## WD repeat-containing protein, putative (PF3D7_1326100) in Plasmodium falciparum [A0A5K1K8S8]

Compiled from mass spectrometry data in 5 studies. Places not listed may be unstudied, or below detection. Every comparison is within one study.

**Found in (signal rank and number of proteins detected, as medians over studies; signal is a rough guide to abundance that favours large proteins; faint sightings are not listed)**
• asexual blood stage (Plasmodium falciparum with Homo sapiens): no. 1700 of 5900 (1 study)
• stage V gametocytes: no. 1200 of 2300 (1 study)
• cultured cells: no. 2100 of 3800 (2 studies, 1900 to 2300)
• gametocytes: no. 2200 of 3500 (2 studies, 1300 to 3200)